Title: Sin3A associated protein 30 (Sap30) in Rattus norvegicus

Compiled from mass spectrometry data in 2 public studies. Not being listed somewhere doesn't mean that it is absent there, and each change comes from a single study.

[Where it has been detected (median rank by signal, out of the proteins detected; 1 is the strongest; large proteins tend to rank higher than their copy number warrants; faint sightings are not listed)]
heart primordium | no. 4700 of 7200 (1 study)
INS-1E cells | no. 6300 of 10000 (1 study)

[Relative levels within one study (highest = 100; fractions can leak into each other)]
fractions of INS-1E cells: nucleus 100, membranes 47, whole 21, cytoplasm 9

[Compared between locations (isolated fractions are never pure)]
Rattus norvegicus INS-1E cells | membrane fraction vs total lysate | 1.6-fold higher (n=3)
Rattus norvegicus INS-1E cells | nucleus vs total lysate | 3.9-fold higher (n=3)